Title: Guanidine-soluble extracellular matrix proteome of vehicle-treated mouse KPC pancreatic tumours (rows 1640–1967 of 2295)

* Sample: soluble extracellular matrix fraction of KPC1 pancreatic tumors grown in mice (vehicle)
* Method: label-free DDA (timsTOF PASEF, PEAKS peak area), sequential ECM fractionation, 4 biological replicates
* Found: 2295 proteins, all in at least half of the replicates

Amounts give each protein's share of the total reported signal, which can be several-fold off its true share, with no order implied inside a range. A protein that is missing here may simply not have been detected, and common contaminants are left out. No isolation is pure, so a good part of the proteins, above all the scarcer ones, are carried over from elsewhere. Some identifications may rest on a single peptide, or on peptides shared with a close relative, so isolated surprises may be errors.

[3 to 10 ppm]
* Abcd3 – ATP-binding cassette sub-family D member 3 [P55096]; known location: peroxisome
* Abraxas2 – BRISC complex subunit Abraxas 2 [Q3TCJ1]; known location: cytoplasm and nucleus
* Acadsb – Short/branched chain specific acyl-CoA dehydrogenase, mitochondrial [Q9DBL1]; known location: mitochondrion
* Actg2 – Actin, gamma-enteric smooth muscle [P63268]; known location: cytoplasm and cytoskeleton
* Adam10 – Disintegrin and metalloproteinase domain-containing protein 10 [O35598]; known location: cell membrane and Golgi
* Ak2 – Adenylate kinase 2, mitochondrial [Q9WTP6]; known location: mitochondrion
* Akt1 – RAC-alpha serine/threonine-protein kinase [P31750]; known location: cytoplasm and nucleus
* Anp32a – Acidic leucine-rich nuclear phosphoprotein 32 family member A [O35381]; known location: nucleus and cytoplasm
* Anxa10 – Annexin A10 [Q9QZ10]
* Ap2b1 – AP-2 complex subunit beta [Q9DBG3]; known location: cell membrane and membrane
* Arhgef12 – Rho guanine nucleotide exchange factor 12 [Q8R4H2]; known location: cytoplasm and membrane
* Atp6v1a – V-type proton ATPase catalytic subunit A [P50516]; known location: cytoplasm and cytosol
* Atp6v1e1 – V-type proton ATPase subunit E 1 [P50518]; known location: apical cell membrane and cytoplasmic vesicle
* Bacc1 – BPTF-associated chromatin complex component 1 [Q9DCT6]; known location: nucleus
* Bin1 – Myc box-dependent-interacting protein 1 [O08539]; known location: nucleus and cytoplasm
* Brd4 – Bromodomain-containing protein 4 [Q9ESU6]; known location: nucleus and chromosome
* Brk1 – Protein BRICK1 [Q91VR8]; known location: cytoplasm and cytoskeleton
* Bud31 – Protein BUD31 homolog [Q6PGH1]; known location: nucleus
* C1qa – Complement C1q subcomponent subunit A [P98086]; known location: secreted and cell surface
* Camk1 – Calcium/calmodulin-dependent protein kinase type 1 [Q91YS8]; known location: cytoplasm and nucleus
* Casp1 – Caspase-1 [P29452]; known location: cytoplasm and cell membrane
* Casp8 – Caspase-8 [O89110]; known location: cytoplasm and nucleus
* Ccdc22 – Coiled-coil domain-containing protein 22 [Q9JIG7]; known location: endosome and cytoplasm
* Ccdc68 – Coiled-coil domain-containing protein 68 [Q8BVC4]; known location: cytoplasm and cytoskeleton
* Ccdc88a – Girdin [Q5SNZ0]; known location: cell membrane and cytoplasm
* Cda – Cytidine deaminase [P56389]
* Cdc42ep1 – Cdc42 effector protein 1 [Q91W92]; known location: endomembrane system and cytoplasm
* Cdc73 – Parafibromin [Q8JZM7]; known location: nucleus
* Cers2 – Ceramide synthase 2 [Q924Z4]; known location: endoplasmic reticulum
* Chordc1 – Cysteine and histidine-rich domain-containing protein 1 [Q9D1P4]
* Cmas – N-acylneuraminate cytidylyltransferase [Q99KK2]; known location: nucleus
* Commd3 – COMM domain-containing protein 3 [Q63829]; known location: cytoplasm and nucleus
* Cpsf3 – Cleavage and polyadenylation specificity factor subunit 3 [Q9QXK7]; known location: nucleus
* Crtap – Cartilage-associated protein [Q9CYD3]; known location: secreted and extracellular space
* Cstf3 – Cleavage stimulation factor subunit 3 [Q99LI7]; known location: nucleus
* Ctsa – Lysosomal protective protein [P16675]; known location: lysosome
* Ctse – Cathepsin E [P70269]; known location: endosome
* Cyth3 – Cytohesin-3 [O08967]; known location: cytoplasm and cytosol
* Dbt – Lipoamide acyltransferase component of branched-chain alpha-keto acid dehydrogenase complex, mitochondrial [P53395]; known location: mitochondrion
* Ddah2 – Putative hydrolase DDAH2 [Q99LD8]; known location: cytoplasm and mitochondrion
* Ddx24 – ATP-dependent RNA helicase DDX24 [Q9ESV0]; known location: cytoplasm and nucleus
* Ddx42 – ATP-dependent RNA helicase DDX42 [Q810A7]; known location: cytoplasm and nucleus
* Denr – Density-regulated protein [Q9CQJ6]; known location: cytoplasm
* Dmap1 – DNA methyltransferase 1-associated protein 1 [Q9JI44]; known location: nucleus and cytoplasm
* Dnajb4 – DnaJ homolog subfamily B member 4 [Q9D832]; known location: cytoplasm and cell membrane
* Dr1 – Protein Dr1 [Q91WV0]; known location: nucleus
* Egfr – Epidermal growth factor receptor [Q01279]; known location: cell membrane and endoplasmic reticulum
* Eif3l – Eukaryotic translation initiation factor 3 subunit L [Q8QZY1]; known location: cytoplasm
* Eif4e – Eukaryotic translation initiation factor 4E [P63073]; known location: cytoplasm and p-body
* Eif4h – Eukaryotic translation initiation factor 4H [Q9WUK2]; known location: cytoplasm and perinuclear region
* Eif5b – Eukaryotic translation initiation factor 5B [Q05D44]; known location: cytoplasm
* Emd – Emerin [O08579]; known location: nucleus
* Emid1 – EMI domain-containing protein 1 [Q91VF5]; known location: secreted and extracellular space
* Eml4 – Echinoderm microtubule-associated protein-like 4 [Q3UMY5]; known location: cytoplasm and cytoskeleton
* Epn1 – Epsin-1 [Q80VP1]; known location: cytoplasm and cell membrane
* Etf1 – Eukaryotic peptide chain release factor subunit 1 [Q8BWY3]; known location: cytoplasm
* Exoc7 – Exocyst complex component 7 [O35250]; known location: cytoplasm and cytosol
* Fau – Ubiquitin-like FUBI-ribosomal protein eS30 fusion protein [P62862]; known location: nucleus and cytoplasm
* Fetub – Fetuin-B [Q9QXC1]; known location: secreted
* Fis1 – Mitochondrial fission 1 protein [Q9CQ92]; known location: mitochondrion and peroxisome
* Fmnl3 – Formin-like protein 3 [Q6ZPF4]; known location: cytoplasm and cell membrane
* Gabpa – GA-binding protein alpha chain [Q00422]; known location: nucleus
* Gale – UDP-glucose 4-epimerase [Q8R059]
* Gapvd1 – GTPase-activating protein and VPS9 domain-containing protein 1 [Q6PAR5]; known location: membrane and endosome
* Gbp5 – Guanylate-binding protein 5 [Q8CFB4]; known location: cytoplasmic vesicle membrane and Golgi
* Gfpt2 – Glutamine--fructose-6-phosphate aminotransferase [isomerizing] 2 [Q9Z2Z9]
* Gimd1 – GTPase IMAP family member GIMD1 [E9PW74]
* Gnai2 – Guanine nucleotide-binding protein G(i) subunit alpha-2 [P08752]; known location: cytoplasm and cytoskeleton
* Gopc – Golgi-associated PDZ and coiled-coil motif-containing protein [Q8BH60]; known location: cytoplasm and Golgi
* Gosr2 – Golgi SNAP receptor complex member 2 [O35166]; known location: Golgi and endoplasmic reticulum
* Gphn – Gephyrin [Q8BUV3]; known location: postsynaptic cell membrane and cell membrane
* Gripap1 – GRIP1-associated protein 1 [Q8VD04]; known location: early endosome membrane and recycling endosome membrane
* Gstm1 – Glutathione S-transferase Mu 1 [P10649]; known location: cytoplasm
* Hcls1 – Hematopoietic lineage cell-specific protein [P49710]; known location: mitochondrion
* Hip1r – Huntingtin-interacting protein 1-related protein [Q9JKY5]; known location: cytoplasm and perinuclear region
* Htra1 – Serine protease HTRA1 [Q9R118]; known location: cell membrane and secreted
* Ifi35 – Interferon-induced 35 kDa protein homolog [Q9D8C4]; known location: cytoplasm and nucleus
* IG-A – Ig alpha chain C region [P01878]
* Inf2 – Inverted formin-2 [Q0GNC1]; known location: cytoplasm and perinuclear region
* Isy1 – Pre-mRNA-splicing factor ISY1 homolog [Q69ZQ2]; known location: nucleus
* Itch – E3 ubiquitin-protein ligase Itchy [Q8C863]; known location: cell membrane and cytoplasm
* Lamtor1 – Ragulator complex protein LAMTOR1 [Q9CQ22]; known location: lysosome and late endosome membrane
* Lamtor3 – Ragulator complex protein LAMTOR3 [O88653]; known location: late endosome membrane
* Limd1 – LIM domain-containing protein 1 [Q9QXD8]; known location: cytoplasm and nucleus
* Lin7c – Protein lin-7 homolog C [O88952]; known location: cell membrane and basolateral cell membrane
* Lrrc47 – Leucine-rich repeat-containing protein 47 [Q505F5]
* Lsm4 – U6 snRNA-associated Sm-like protein LSm4 [Q9QXA5]; known location: nucleus
* Lyar – Cell growth-regulating nucleolar protein [Q08288]; known location: nucleus and nucleolus
* Man2a1 – Alpha-mannosidase 2 [P27046]; known location: Golgi
* Mapkap1 – Target of rapamycin complex 2 subunit MAPKAP1 [Q8BKH7]; known location: cell membrane and endoplasmic reticulum
* Mbd1 – Methyl-CpG-binding domain protein 1 [Q9Z2E2]; known location: nucleus and chromosome
* Mcfd2 – Multiple coagulation factor deficiency protein 2 homolog [Q8K5B2]; known location: endoplasmic reticulum and Golgi
* Med21 – Mediator of RNA polymerase II transcription subunit 21 [Q9CQ39]; known location: nucleus
* Mib1 – E3 ubiquitin-protein ligase MIB1 [Q80SY4]; known location: cytoplasm and cytoskeleton
* Micu1 – Calcium uptake protein 1, mitochondrial [Q8VCX5]; known location: mitochondrion
* Morc3 – MORC family CW-type zinc finger protein 3 [F7BJB9]; known location: nucleus and nucleoplasm
* Mrpl14 – Large ribosomal subunit protein uL14m [Q9D1I6]; known location: mitochondrion
* Mrpl4 – Large ribosomal subunit protein uL4m [Q9DCU6]; known location: mitochondrion
* Mrps35 – Small ribosomal subunit protein mS35 [Q8BJZ4]; known location: mitochondrion
* Msr1 – Macrophage scavenger receptor types I and II [P30204]; known location: membrane
* Mta1 – Metastasis-associated protein MTA1 [Q8K4B0]; known location: nucleus and cytoplasm
* Mtch2 – Mitochondrial carrier homolog 2 [Q791V5]; known location: mitochondrion
* Myadm – Myeloid-associated differentiation marker [O35682]; known location: membrane
* Naa15 – N-alpha-acetyltransferase 15, NatA auxiliary subunit [Q80UM3]; known location: cytoplasm and nucleus
* Nans – N-acetylneuraminate-9-phosphate synthase [Q99J77]; known location: cytoplasm
* Napg – Gamma-soluble NSF attachment protein [Q9CWZ7]; known location: membrane and Golgi
* Ndufa11 – NADH dehydrogenase [ubiquinone] 1 alpha subcomplex subunit 11 [Q9D8B4]; known location: mitochondrion
* Ndufa9 – NADH dehydrogenase [ubiquinone] 1 alpha subcomplex subunit 9, mitochondrial [Q9DC69]; known location: mitochondrion
* Necap2 – Adaptin ear-binding coat-associated protein 2 [Q9D1J1]; known location: cytoplasmic vesicle and clathrin-coated vesicle membrane
* Nek9 – Serine/threonine-protein kinase Nek9 [Q8K1R7]; known location: cytoplasm and nucleus
* Niban2 – Protein Niban 2 [Q8R1F1]; known location: cytoplasm and cytosol
* Nisch – Nischarin [Q80TM9]; known location: cell membrane and cytoplasm
* Nol10 – Nucleolar protein 10 [Q5RJG1]; known location: nucleus and nucleolus
* Nol4l – Nucleolar protein 4-like [Q6DIB4]
* Nploc4 – Nuclear protein localization protein 4 homolog [P60670]; known location: cytoplasm and cytosol
* Nudcd1 – NudC domain-containing protein 1 [Q6PIP5]; known location: cytoplasm and nucleus
* Nudcd2 – NudC domain-containing protein 2 [Q9CQ48]; known location: chromosome and centromere
* Numb – Protein numb homolog [Q9QZS3]; known location: cell membrane and endosome membrane
* Osbpl3 – Oxysterol-binding protein-related protein 3 [Q9DBS9]; known location: endoplasmic reticulum and cytoplasm
* Pals2 – Protein PALS2 [Q9JLB0]; known location: membrane
* Pdcd6 – Programmed cell death protein 6 [P12815]; known location: endoplasmic reticulum and cytoplasmic vesicle
* Pdxk – Pyridoxal kinase [Q8K183]; known location: cytoplasm and cytosol
* Pfdn1 – Prefoldin subunit 1 [Q9CWM4]
* Pfdn5 – Prefoldin subunit 5 [Q9WU28]; known location: nucleus
* Pik3ap1 – Phosphoinositide 3-kinase adapter protein 1 [Q9EQ32]; known location: cytoplasm and cell membrane
* Plac9 – Placenta-specific protein 9 [Q8K262]; known location: secreted
* Plek – Pleckstrin [Q9JHK5]
* Pmpcb – Mitochondrial-processing peptidase subunit beta [Q9CXT8]; known location: mitochondrion
* Pnpla6 – Patatin-like phospholipase domain-containing protein 6 [Q3TRM4]; known location: endoplasmic reticulum
* Pof1b – Protein POF1B [Q8K4L4]; known location: cell junction and tight junction
* Polr2b – DNA-directed RNA polymerase II subunit RPB2 [Q8CFI7]; known location: nucleus
* Ppan – Suppressor of SWI4 1 homolog [Q91YU8]; known location: nucleus and nucleolus
* Pphln1 – Periphilin-1 [Q8K2H1]; known location: nucleus and cytoplasm
* Ppid – Peptidyl-prolyl cis-trans isomerase D [Q9CR16]; known location: cytoplasm and nucleus
* Ppp1cb – Serine/threonine-protein phosphatase PP1-beta catalytic subunit [P62141]; known location: cytoplasm and nucleus
* Ppp1r14b – Protein phosphatase 1 regulatory subunit 14B [Q62084]; known location: cytoplasm
* Ppp1r8 – Nuclear inhibitor of protein phosphatase 1 [Q8R3G1]; known location: nucleus
* Preb – Guanine nucleotide-exchange factor SEC12 [Q9WUQ2]; known location: endoplasmic reticulum and nucleus
* Prrc2c – Protein PRRC2C [Q3TLH4]; known location: cytoplasm and stress granule
* Psmb9 – Proteasome subunit beta type-9 [P28076]; known location: cytoplasm and nucleus
* Psmd14 – 26S proteasome non-ATPase regulatory subunit 14 [O35593]
* Rab5a – Ras-related protein Rab-5A [Q9CQD1]; known location: cell membrane and early endosome membrane
* Rab8a – Ras-related protein Rab-8A [P55258]; known location: cell membrane and Golgi
* Rabif – Guanine nucleotide exchange factor MSS4 [Q91X96]
* Rbbp7 – Histone-binding protein RBBP7 [Q60973]; known location: nucleus
* Rnf115 – E3 ubiquitin-protein ligase RNF115 [Q9D0C1]; known location: cytoplasm and cytoplasmic vesicle
* Rpa1 – Replication protein A 70 kDa DNA-binding subunit [Q8VEE4]; known location: nucleus and pml body
* Rrp7a – Ribosomal RNA-processing protein 7 homolog A [Q9D1C9]; known location: nucleus and nucleolus
* S100a13 – Protein S100-A13 [P97352]; known location: cytoplasm and secreted
* Sap30 – Histone deacetylase complex subunit SAP30 [O88574]; known location: nucleus
* Scaf1 – Splicing factor, arginine/serine-rich 19 [Q5U4C3]; known location: nucleus
* Sco1 – Protein SCO1 homolog, mitochondrial [Q5SUC9]; known location: mitochondrion
* Sdcbp – Syntenin-1 [O08992]; known location: cell junction and focal adhesion
* Sdf2 – Stromal cell-derived factor 2 [Q9DCT5]; known location: secreted
* Senp3 – Sentrin-specific protease 3 [Q9EP97]; known location: nucleus and nucleolus
* Sephs1 – Selenide, water dikinase 1 [Q8BH69]; known location: cell membrane and nucleus
* Septin10 – Septin-10 [Q8C650]; known location: cytoplasm and cytoskeleton
* Septin6 – Septin-6 [Q9R1T4]; known location: cytoplasm and cytoskeleton
* Sgta – Small glutamine-rich tetratricopeptide repeat-containing protein alpha [Q8BJU0]; known location: cytoplasm and nucleus
* Sh3kbp1 – SH3 domain-containing kinase-binding protein 1 [Q8R550]; known location: cytoplasm and cytoskeleton
* Slc25a13 – Electrogenic aspartate/glutamate antiporter SLC25A13, mitochondrial [Q9QXX4]; known location: mitochondrion
* Slmap – Sarcolemmal membrane-associated protein [Q3URD3]; known location: cell membrane and sarcolemma
* Sntb2 – Beta-2-syntrophin [Q61235]; known location: membrane and cytoplasmic vesicle
* Snx27 – Sorting nexin-27 [Q3UHD6]; known location: early endosome membrane and cytoplasm
* Spen – Msx2-interacting protein [Q62504]; known location: nucleus
* Spr – Sepiapterin reductase [Q64105]; known location: cytoplasm
* Stambp – STAM-binding protein [Q9CQ26]; known location: nucleus and membrane
* Stxbp2 – Syntaxin-binding protein 2 [Q64324]
* Suox – Sulfite oxidase, mitochondrial [Q8R086]; known location: mitochondrion
* Synj2bp – Synaptojanin-2-binding protein [Q9D6K5]; known location: mitochondrion and cytoplasm
* Tacc3 – Transforming acidic coiled-coil-containing protein 3 [Q9JJ11]; known location: cytoplasm and cytoskeleton
* Tars1 – Threonine--tRNA ligase 1, cytoplasmic [Q9D0R2]; known location: cytoplasm
* Tbk1 – Serine/threonine-protein kinase TBK1 [Q9WUN2]; known location: cytoplasm
* Tcof1 – Treacle protein [O08784]; known location: nucleus and nucleolus
* Tecr – Very-long-chain enoyl-CoA reductase [Q9CY27]; known location: endoplasmic reticulum
* Timm13 – Mitochondrial import inner membrane translocase subunit Tim13 [P62075]; known location: mitochondrion
* Timm29 – Mitochondrial import inner membrane translocase subunit Tim29 [Q8BGX2]; known location: mitochondrion
* Tlr3 – Toll-like receptor 3 [Q99MB1]; known location: endoplasmic reticulum and endosome membrane
* Tm9sf3 – Transmembrane 9 superfamily member 3 [Q9ET30]; known location: membrane
* Tmed5 – Transmembrane emp24 domain-containing protein 5 [Q9CXE7]; known location: endoplasmic reticulum and Golgi
* Tns3 – Tensin-3 [Q5SSZ5]; known location: cell junction and focal adhesion
* Tns4 – Tensin-4 [Q8BZ33]; known location: cell junction and focal adhesion
* Tomm34 – Mitochondrial import receptor subunit TOM34 [Q9CYG7]; known location: cytoplasm and mitochondrion
* Tox4 – TOX high mobility group box family member 4 [Q8BU11]; known location: nucleus and chromosome
* Traf2 – TNF receptor-associated factor 2 [P39429]; known location: cytoplasm
* Trip6 – Thyroid receptor-interacting protein 6 [Q9Z1Y4]; known location: cytoplasm and cytoskeleton
* Tsg101 – Tumor susceptibility gene 101 protein [Q61187]; known location: cytoplasm and early endosome membrane
* Ttr – Transthyretin [P07309]; known location: secreted
* Ube2q1 – Ubiquitin-conjugating enzyme E2 Q1 [Q7TSS2]; known location: nucleus and cell projection
* Ufl1 – E3 UFM1-protein ligase 1 [Q8CCJ3]; known location: endoplasmic reticulum and cytoplasm
* Usp10 – Ubiquitin carboxyl-terminal hydrolase 10 [P52479]; known location: cytoplasm and nucleus
* Usp4 – Ubiquitin carboxyl-terminal hydrolase 4 [P35123]; known location: cytoplasm and nucleus
* Utp18 – U3 small nucleolar RNA-associated protein 18 homolog [Q5SSI6]; known location: nucleus and nucleolus
* Vapb – Vesicle-associated membrane protein-associated protein B [Q9QY76]; known location: endoplasmic reticulum
* Vps4a – Vacuolar protein sorting-associated protein 4A [Q8VEJ9]; known location: late endosome membrane and midbody
* Vps4b – Vacuolar protein sorting-associated protein 4B [P46467]; known location: late endosome membrane
* Vps72 – Vacuolar protein sorting-associated protein 72 homolog [Q62481]; known location: nucleus
* Xab2 – Pre-mRNA-splicing factor SYF1 [Q9DCD2]; known location: nucleus
* Xrcc5 – X-ray repair cross-complementing protein 5 [P27641]; known location: nucleus and nucleolus
* Xrcc6 – X-ray repair cross-complementing protein 6 [P23475]; known location: nucleus and chromosome
* Zc3h15 – Zinc finger CCCH domain-containing protein 15 [Q3TIV5]; known location: cytoplasm and nucleus
* Zc3hav1 – Zinc finger CCCH-type antiviral protein 1 [Q3UPF5]; known location: cytoplasm and nucleus
* Zcchc10 – Zinc finger CCHC domain-containing protein 10 [Q9CX48]
* Zfp36l2 – mRNA decay activator protein ZFP36L2 [P23949]; known location: nucleus and cytoplasm
* Zfpm1 – Zinc finger protein ZFPM1 [O35615]; known location: nucleus

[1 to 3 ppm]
* Abcf3 – ATP-binding cassette sub-family F member 3 [Q8K268]
* Adss1 – Adenylosuccinate synthetase isozyme 1 [P28650]; known location: cytoplasm and membrane
* Ahsa1 – Activator of 90 kDa heat shock protein ATPase homolog 1 [Q8BK64]; known location: cytoplasm and cytosol
* Api5 – Apoptosis inhibitor 5 [O35841]; known location: nucleus and cytoplasm
* Apof – Apolipoprotein F [Q91V80]; known location: secreted
* Arf4 – ADP-ribosylation factor 4 [P61750]; known location: Golgi and membrane
* Arfgap1 – ADP-ribosylation factor GTPase-activating protein 1 [Q9EPJ9]; known location: cytoplasm and Golgi
* Arfrp1 – ADP-ribosylation factor-related protein 1 [Q8BXL7]; known location: Golgi
* Arhgap12 – Rho GTPase-activating protein 12 [Q8C0D4]
* Atl3 – Atlastin-3 [Q91YH5]; known location: endoplasmic reticulum
* Atp5f1e – ATP synthase F(1) complex subunit epsilon, mitochondrial [P56382]; known location: mitochondrion
* Babam1 – BRISC and BRCA1-A complex member 1 [Q3UI43]; known location: cytoplasm and nucleus
* Banf1 – Barrier-to-autointegration factor [O54962]; known location: nucleus and chromosome
* Bloc1s5 – Biogenesis of lysosome-related organelles complex 1 subunit 5 [Q8R015]
* Brix1 – Ribosome biogenesis protein BRX1 homolog [Q9DCA5]; known location: nucleus and nucleolus
* Btc – Probetacellulin [Q05928]; known location: secreted and extracellular space
* Cc2d1a – Coiled-coil and C2 domain-containing protein 1A [Q8K1A6]; known location: cytoplasm and nucleus
* Ccn2 – CCN family member 2 [P29268]; known location: secreted and extracellular space
* Cdh2 – Cadherin-2 [P15116]; known location: cell membrane and sarcolemma
* Cep170 – Centrosomal protein of 170 kDa [Q6A065]; known location: cytoplasm and cytoskeleton
* Cnot2 – CCR4-NOT transcription complex subunit 2 [Q8C5L3]; known location: cytoplasm and nucleus
* Cobll1 – Cordon-bleu protein-like 1 [Q3UMF0]
* Cpxm1 – Probable carboxypeptidase X1 [Q9Z100]; known location: secreted
* Cryzl1 – Quinone oxidoreductase-like protein 1 [Q921W4]; known location: early endosome
* Dhfr – Dihydrofolate reductase [P00375]; known location: mitochondrion and cytoplasm
* Dpy30 – Protein dpy-30 homolog [Q99LT0]; known location: nucleus and Golgi
* Dusp3 – Dual specificity protein phosphatase 3 [Q9D7X3]; known location: nucleus and cytoplasm
* Dync1li2 – Cytoplasmic dynein 1 light intermediate chain 2 [Q6PDL0]; known location: cytoplasm and cytoskeleton
* Egfl7 – Epidermal growth factor-like protein 7 [Q9QXT5]; known location: secreted and extracellular space
* Elane – Neutrophil elastase [Q3UP87]
* Epn2 – Epsin-2 [Q8CHU3]; known location: cytoplasm
* Erp29 – Endoplasmic reticulum resident protein 29 [P57759]; known location: endoplasmic reticulum and melanosome
* Fabp5 – Fatty acid-binding protein 5 [Q05816]; known location: cytoplasm and nucleus
* Fbn2 – Fibrillin-2 [Q61555]; known location: secreted and extracellular space
* Glrx3 – Glutaredoxin-3 [Q9CQM9]; known location: cytoplasm and cytosol
* Gtf2i – General transcription factor II-I [Q9ESZ8]; known location: cytoplasm and nucleus
* Haus3 – HAUS augmin-like complex subunit 3 [Q8QZX2]; known location: cytoplasm and cytoskeleton
* Hax1 – HCLS1-associated protein X-1 [O35387]; known location: mitochondrion and endoplasmic reticulum
* Hmg20a – High mobility group protein 20A [Q9DC33]; known location: nucleus
* Hmox2 – Heme oxygenase 2 [O70252]; known location: microsome membrane and endoplasmic reticulum
* Homer3 – Homer protein homolog 3 [Q99JP6]; known location: cytoplasm and postsynaptic density
* Hpcal1 – Hippocalcin-like protein 1 [P62748]; known location: membrane
* Igfbp3 – Insulin-like growth factor-binding protein 3 [P47878]; known location: secreted
* Iqsec1 – IQ motif and SEC7 domain-containing protein 1 [Q8R0S2]; known location: cytoplasm and nucleus
* Irgm1 – Immunity-related GTPase family M protein 1 [Q60766]; known location: Golgi and cell membrane
* Iws1 – Protein IWS1 homolog [Q8C1D8]; known location: nucleus
* Kdm3b – Lysine-specific demethylase 3B [Q6ZPY7]; known location: nucleus
* Krtcap2 – Dolichyl-diphosphooligosaccharide--protein glycosyltransferase subunit KCP2 [Q5RL79]; known location: endoplasmic reticulum
* Lbr – Delta(14)-sterol reductase LBR [Q3U9G9]; known location: nucleus and cytoplasm
* Lig1 – DNA ligase 1 [P37913]; known location: nucleus
* Lrrc40 – Leucine-rich repeat-containing protein 40 [Q9CRC8]
* Lsm12 – Protein LSM12 [Q9D0R8]; known location: cytoplasm
* Lsm3 – U6 snRNA-associated Sm-like protein LSm3 [P62311]; known location: nucleus
* Mapk3 – Mitogen-activated protein kinase 3 [Q63844]; known location: cytoplasm and nucleus
* Mbnl2 – Muscleblind-like protein 2 [Q8C181]; known location: nucleus and cytoplasm
* Mecp2 – Methyl-CpG-binding protein 2 [Q9Z2D6]; known location: nucleus
* Mia2 – Melanoma inhibitory activity protein 2 [Q91ZV0]; known location: endoplasmic reticulum
* Mindy1 – Ubiquitin carboxyl-terminal hydrolase MINDY-1 [Q76LS9]
* Mmp2 – 72 kDa type IV collagenase [P33434]; known location: secreted and extracellular space
* Mrpl16 – Large ribosomal subunit protein uL16m [Q99N93]; known location: mitochondrion
* Mrpl41 – Large ribosomal subunit protein mL41 [Q9CQN7]; known location: mitochondrion
* Mrpl49 – Large ribosomal subunit protein mL49 [Q9CQ40]; known location: mitochondrion
* Mrpl50 – Large ribosomal subunit protein mL50 [Q8VDT9]; known location: mitochondrion
* Mrpl51 – Large ribosomal subunit protein mL51 [Q9CPY1]; known location: mitochondrion
* Mrps22 – Small ribosomal subunit protein mS22 [Q9CXW2]; known location: mitochondrion
* Mt2 – Metallothionein-2 [P02798]
* Nab1 – NGFI-A-binding protein 1 [Q61122]; known location: nucleus
* Ndufa13 – NADH dehydrogenase [ubiquinone] 1 alpha subcomplex subunit 13 [Q9ERS2]; known location: mitochondrion and nucleus
* Ndufb5 – NADH dehydrogenase [ubiquinone] 1 beta subcomplex subunit 5, mitochondrial [Q9CQH3]; known location: mitochondrion
* Nrf1 – Nuclear respiratory factor 1 [Q9WU00]; known location: nucleus
* Nudt5 – ADP-sugar pyrophosphatase [Q9JKX6]; known location: nucleus
* Ola1 – Obg-like ATPase 1 [Q9CZ30]; known location: cytoplasm and nucleus
* Olfml3 – Olfactomedin-like protein 3 [Q8BK62]; known location: secreted
* Pafah1b3 – Platelet-activating factor acetylhydrolase IB subunit alpha1 [Q61205]; known location: cytoplasm
* Pak1ip1 – p21-activated protein kinase-interacting protein 1 [Q9DCE5]; known location: nucleus and nucleolus
* Parp9 – Protein mono-ADP-ribosyltransferase PARP9 [Q8CAS9]; known location: cytoplasm and cytosol
* Pgap1 – GPI inositol-deacylase [Q3UUQ7]; known location: endoplasmic reticulum
* Phactr4 – Phosphatase and actin regulator 4 [Q501J7]; known location: cytoplasm and cell projection
* Pkp1 – Plakophilin-1 [P97350]; known location: nucleus and cytoplasm
* Plrg1 – Pleiotropic regulator 1 [Q922V4]; known location: nucleus
* Pmf1 – Polyamine-modulated factor 1 [Q9CPV5]; known location: nucleus and chromosome
* Polr1d – DNA-directed RNA polymerases I and III subunit RPAC2 [P97304]; known location: nucleus and nucleolus
* Polr2d – DNA-directed RNA polymerase II subunit RPB4 [Q9D7M8]; known location: nucleus
* Ppm1g – Protein phosphatase 1G [Q61074]; known location: nucleus and membrane
* Ppp1r7 – Protein phosphatase 1 regulatory subunit 7 [Q3UM45]; known location: nucleus
* Psip1 – PC4 and SFRS1-interacting protein [Q99JF8]; known location: nucleus
* Ptgr1 – Prostaglandin reductase 1 [Q91YR9]; known location: cytoplasm
* Pycr2 – Pyrroline-5-carboxylate reductase 2 [Q922Q4]; known location: cytoplasm and mitochondrion
* Rab10 – Ras-related protein Rab-10 [P61027]; known location: cytoplasmic vesicle membrane and Golgi
* Rac1 – Ras-related C3 botulinum toxin substrate 1 [P63001]; known location: cell membrane and melanosome
* Rfc1 – Replication factor C subunit 1 [P35601]; known location: nucleus
* Rnf2 – E3 ubiquitin-protein ligase RING2 [Q9CQJ4]; known location: nucleus and cytoplasm
* Rnmt – mRNA cap guanine-N(7) methyltransferase [Q9D0L8]; known location: nucleus
* Rpa2 – Replication protein A 32 kDa subunit [Q62193]; known location: nucleus and pml body
* Rsrp1 – Arginine/serine-rich protein 1 [Q3UC65]; known location: nucleus
* Rtn3 – Reticulon-3 [Q9ES97]; known location: endoplasmic reticulum and Golgi
* Runx2 – Runt-related transcription factor 2 [Q08775]; known location: nucleus and cytoplasm
* S100a16 – Protein S100-A16 [Q9D708]; known location: nucleus and nucleolus
* Scoc – Short coiled-coil protein [Q78YZ6]; known location: Golgi and cytoplasm
* Sec62 – Translocation protein SEC62 [Q8BU14]; known location: endoplasmic reticulum
* Selenbp2 – Selenium-binding protein 2 [Q63836]; known location: nucleus and cytoplasm
* Snx17 – Sorting nexin-17 [Q8BVL3]; known location: cytoplasm and early endosome
* Sorbs3 – Vinexin [Q9R1Z8]; known location: cell junction and focal adhesion
* Src – Proto-oncogene tyrosine-protein kinase Src [P05480]; known location: cell membrane and mitochondrion
* Stim1 – Stromal interaction molecule 1 [P70302]; known location: cell membrane and endoplasmic reticulum
* Surf6 – Surfeit locus protein 6 [P70279]; known location: nucleus and nucleoplasm
* Syap1 – Synapse-associated protein 1 [Q9D5V6]; known location: cytoplasm and perinuclear region
* Tagln – Transgelin [P37804]; known location: cytoplasm
* Tbl2 – Transducin beta-like protein 2 [Q9R099]
* Timp1 – Metalloproteinase inhibitor 1 [P12032]; known location: secreted
* Tjap1 – Tight junction-associated protein 1 [Q9DCD5]; known location: Golgi and cell junction
* Tom1l2 – TOM1-like protein 2 [Q5SRX1]
* Top1 – DNA topoisomerase 1 [Q04750]; known location: nucleus and nucleolus
* Trim56 – E3 ubiquitin-protein ligase TRIM56 [Q80VI1]; known location: cytoplasm
* Tsc1 – Hamartin [Q9EP53]; known location: lysosome and cytoplasm
* Vps28 – Vacuolar protein sorting-associated protein 28 homolog [Q9D1C8]; known location: cell membrane and late endosome membrane
* Vta1 – Vacuolar protein sorting-associated protein VTA1 homolog [Q9CR26]; known location: cytoplasm and endosome membrane
* Wdr33 – pre-mRNA 3' end processing protein WDR33 [Q8K4P0]; known location: nucleus
* Ypel5 – Protein yippee-like 5 [P62700]; known location: nucleus and cytoplasm
* Ythdf3 – YTH domain-containing family protein 3 [Q8BYK6]; known location: cytoplasm and cytosol
* Zfr – Zinc finger RNA-binding protein [O88532]; known location: nucleus and cytoplasm
* Znf281 – Zinc finger protein 281 [Q99LI5]; known location: nucleus
* Znf622 – Cytoplasmic 60S subunit biogenesis factor ZNF622 [Q91VY9]; known location: cytoplasm and nucleus